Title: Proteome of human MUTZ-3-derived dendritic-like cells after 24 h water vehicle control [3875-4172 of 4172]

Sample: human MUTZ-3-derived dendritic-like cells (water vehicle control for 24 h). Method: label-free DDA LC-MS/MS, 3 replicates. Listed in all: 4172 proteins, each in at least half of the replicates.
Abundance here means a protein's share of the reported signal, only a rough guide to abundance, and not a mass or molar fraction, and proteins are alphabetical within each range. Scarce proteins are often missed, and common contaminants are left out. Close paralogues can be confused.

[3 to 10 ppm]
  ABCC4 [O15439]
  ABHD2 [P08910]
  ACOX3 [O15254]
  ADGRG3 [Q86Y34]
  ADO [Q96SZ5]
  AFDN [P55196]
  AGTPBP1 [Q9UPW5]
  ALOX5 [P09917]
  AMPD3 [Q01432]
  ANAPC4 [Q9UJX5]
  ANAPC5 [Q9UJX4]
  ANKLE2 [Q86XL3]
  ANKZF1 [Q9H8Y5]
  AP1S2/AP1S1 [P56377]
  APP [P05067]
  ARAF [P10398]
  ARFGEF2 [Q9Y6D5]
  ARHGAP35 [Q9NRY4]
  ATAD2 [Q6PL18]
  ATRX [P46100]
  AUH [Q13825]
  BANF1 [O75531]
  BCR [P11274]
  BPTF [Q12830]
  CACTIN [Q8WUQ7]
  CALCOCO2 [Q13137]
  CALCRL [Q16602]
  CARD19 [Q96LW7]
  CARD9 [Q9H257]
  CASP10 [Q92851]
  CASP2 [P42575]
  CC2D1A [Q6P1N0]
  CCDC97 [Q96F63]
  CCND3 [P30281]
  CCNH [P51946]
  CD300LF [Q8TDQ1]
  CD69 [Q07108]
  CDKAL1 [Q5VV42]
  CHD1 [O14646]
  CHD8 [Q9HCK8]
  CNOT6L [Q96LI5]
  COG5 [Q9UP83]
  COMMD4 [Q9H0A8]
  COMMD7 [Q86VX2]
  COMMD8 [Q9NX08]
  COQ6 [Q9Y2Z9]
  CPSF4 [O95639]
  CRYL1 [Q9Y2S2]
  CRYZL1 [O95825]
  CTCF [P49711]
  CXXC1 [Q9P0U4]
  CYB5R1 [Q9UHQ9]
  DCP2 [Q8IU60]
  DDX28 [Q9NUL7]
  DENND4A [Q7Z401]
  DHX57 [Q6P158]
  DIDO1 [Q9BTC0]
  DLGAP4 [Q9Y2H0]
  DMXL2 [Q8TDJ6]
  DNAJC19 [Q96DA6]
  DOCK1 [Q14185]
  DOCK5 [Q9H7D0]
  DOP1B [Q9Y3R5]
  DPCD [Q9BVM2]
  DPYD [Q12882]
  DTNBP1 [Q96EV8]
  DUSP12 [Q9UNI6]
  EP300 [Q09472]
  EP400 [Q96L91]
  ERBIN [Q96RT1]
  ERC1 [Q8IUD2]
  FAR2 [Q96K12]
  FN3KRP [Q9HA64]
  FOLR2 [P14207]
  FOXK2 [Q01167]
  FOXRED1 [Q96CU9]
  FRYL [O94915]
  GALNT6 [Q8NCL4]
  GCAT [O75600]
  GLRX [P35754]
  GLUL [P15104]
  GNE [Q9Y223]
  GNG5 [P63218]
  GOPC [Q9HD26]
  GRB10 [Q13322]
  GTF2E2 [P29084]
  HEATR5B [Q9P2D3]
  HELZ [P42694]
  HINT3 [Q9NQE9]
  HNMT [P50135]
  HNRNPLL [Q8WVV9]
  HOOK3 [Q86VS8]
  HPCAL1 [P37235]
  HPF1 [Q9NWY4]
  IL17RA [Q96F46]
  INPP1 [P49441]
  INTS6 [Q9UL03]
  INTS7 [Q9NVH2]
  INTS9 [Q9NV88]
  IRAK3 [Q9Y616]
  ITM2B [Q9Y287]
  ITPR1 [Q14643]
  ITPR2 [Q14571]
  KDM2A [Q9Y2K7]
  KIF15 [Q9NS87]
  KIF20A [O95235]
  KIF22 [Q14807]
  LDHD [Q86WU2]
  LPGAT1 [Q92604]
  LPP [Q93052]
  LRWD1 [Q9UFC0]
  LUZP1 [Q86V48]
  MAEA [Q7L5Y9]
  MANF [P55145]
  MAP7D1 [Q3KQU3]
  MAU2 [Q9Y6X3]
  MED24 [O75448]
  MEN1 [O00255]
  MICU2 [Q8IYU8]
  MLST8 [Q9BVC4]
  MLYCD [O95822]
  MOCS3 [O95396]
  MRM1 [Q6IN84]
  MSH3 [P20585]
  MSTO1 [Q9BUK6]
  MTMR9 [Q96QG7]
  MVK [Q03426]
  MYO1C [O00159]
  NBAS [A2RRP1]
  NCOR1 [O75376]
  NDRG1 [Q92597]
  NEDD4 [P46934]
  NEDD4L/NEDD4 [Q96PU5]
  NSMAF [Q92636]
  NSUN4 [Q96CB9]
  NUBP1 [P53384]
  NUDCD3 [Q8IVD9]
  OASL [Q15646]
  OBSL1 [O75147]
  OGFOD1 [Q8N543]
  OSBP2/OSBP [Q969R2]
  OSBPL5/OSBPL8 [Q9H0X9]
  PALS2 [Q9NZW5]
  PARL [Q9H300]
  PARS2 [Q7L3T8]
  PCF11 [O94913]
  PDF [Q9HBH1]
  PDPR [Q8NCN5]
  PDXK [O00764]
  PGM1 [P36871]
  PI4KA [P42356]
  PI4KB [Q9UBF8]
  PIK3CG [P48736]
  PIP4P1 [Q86T03]
  PLEKHA2 [Q9HB19]
  POLA1 [P09884]
  PPP1R12C [Q9BZL4]
  PPP2R5C [Q13362]
  PREX1 [Q8TCU6]
  PRKD3/PRKD2/PRKD1 [O94806]
  PRRC2B [Q5JSZ5]
  PTPN9 [P43378]
  PTPRE [P23469]
  RABEP2 [Q9H5N1]
  RABGAP1 [Q9Y3P9]
  RABGAP1L [Q5R372]
  RALGAPA2 [Q2PPJ7]
  RANBP10 [Q6VN20]
  RASA1 [P20936]
  RASAL1 [O95294]
  RBM4B [Q9BQ04]
  RBM7 [Q9Y580]
  RETSAT [Q6NUM9]
  REXO4 [Q9GZR2]
  RFC1 [P35251]
  RICTOR [Q6R327]
  RINL [Q6ZS11]
  RMDN1 [Q96DB5]
  RNF126 [Q9BV68]
  RNF31 [Q96EP0]
  RRAGC [Q9HB90]
  S1PR4 [O95977]
  SCRN3 [Q0VDG4]
  SESN1 [Q9Y6P5]
  SFSWAP [Q12872]
  SIRT2 [Q8IXJ6]
  SKIC3 [Q6PGP7]
  SLC12A9 [Q9BXP2]
  SLC25A40 [Q8TBP6]
  SLMAP [Q14BN4]
  SLX9 [Q9NSI2]
  SMAP [O00193]
  SMARCD1 [Q96GM5]
  SMG6 [Q86US8]
  SNX8 [Q9Y5X2]
  SNX9 [Q9Y5X1]
  SOAT1 [P35610]
  SORBS3 [O60504]
  SPAST [Q9UBP0]
  SPRYD4 [Q8WW59]
  STK38 [Q15208]
  SYAP1 [Q96A49]
  SYNE3 [Q6ZMZ3]
  TAF4 [O00268]
  TARBP2 [Q15633]
  TBC1D17 [Q9HA65]
  TBC1D24 [Q9ULP9]
  TBC1D8B [Q0IIM8]
  TFB2M [Q9H5Q4]
  TGFBR1 [P36897]
  TIMELESS [Q9UNS1]
  TLK2/TLK1 [Q86UE8]
  TMED3 [Q9Y3Q3]
  TMEM126B [Q8IUX1]
  TMEM201 [Q5SNT2]
  TMEM214 [Q6NUQ4]
  TMEM63A [O94886]
  TNIP1 [Q15025]
  TOR3A [Q9H497]
  TPSAB1/TPSB2 [Q15661]
  TRAPPC11 [Q7Z392]
  TRIM27 [P14373]
  TRIM4 [Q9C037]
  TRIM56 [Q9BRZ2]
  TRUB1 [Q8WWH5]
  TTC9 [Q92623]
  TYMP [P19971]
  UAP1 [Q16222]
  UAP1L1 [Q3KQV9]
  UCKL1 [Q9NWZ5]
  UFSP2 [Q9NUQ7]
  UQCRB [P14927]
  VPS13C [Q709C8]
  VPS8 [Q8N3P4]
  VWA5A [O00534]
  VWA8 [A3KMH1]
  WASHC4 [Q2M389]
  WDR46 [O15213]
  WDR81 [Q562E7]
  XPO6 [Q96QU8]
  XRN1 [Q8IZH2]
  YY1 [P25490]
  ZBTB7B [O15156]
  ZC3H7A [Q8IWR0]
  ZFAND6 [Q6FIF0]
  ZMIZ1/ZMIZ2 [Q9ULJ6]
  ZMYM4 [Q5VZL5]
  ZNF687 [Q8N1G0]
  ZNF768 [Q9H5H4]
  ZNF787 [Q6DD87]
  ZZEF1 [O43149]

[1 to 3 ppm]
  ABHD17B [Q5VST6]
  ALAS1 [P13196]
  ARID1B [Q8NFD5]
  ATRN [O75882]
  BLM [P54132]
  C2orf49 [Q9BVC5]
  CSF1R [P07333]
  DIPK2A [Q8NDZ4]
  EIF2AK4 [Q9P2K8]
  ELOVL1 [Q9BW60]
  FAM135A [Q9P2D6]
  GTF2H4 [Q92759]
  GUF1 [Q8N442]
  HEATR6 [Q6AI08]
  HIF1AN [Q9NWT6]
  HSDL1 [Q3SXM5]
  IAH1 [Q2TAA2]
  INPPL1 [O15357]
  KIDINS220 [Q9ULH0]
  KSR1 [Q8IVT5]
  LDLR [P01130]
  LTN1 [O94822]
  LYRM7 [Q5U5X0]
  MAP3K20 [Q9NYL2]
  MRPL10 [Q7Z7H8]
  MYCBP2 [O75592]
  NAF1 [Q96HR8]
  NCK2 [O43639]
  NME7 [Q9Y5B8]
  NMNAT1 [Q9HAN9]
  NUB1 [Q9Y5A7]
  PAK1IP1 [Q9NWT1]
  PHF8 [Q9UPP1]
  PIKFYVE [Q9Y2I7]
  PMS1 [P54277]
  PTRHD1 [Q6GMV3]
  PXK [Q7Z7A4]
  SAMD9L [Q8IVG5]
  SMG8 [Q8ND04]
  TARBP1 [Q13395]
  TBC1D2B [Q9UPU7]
  TGFBRAP1 [Q8WUH2]
  TRADD [Q15628]
  TRIM26 [Q12899]
  VRK2 [Q86Y07]
  ZMYND8 [Q9ULU4]
  ZNF346 [Q9UL40]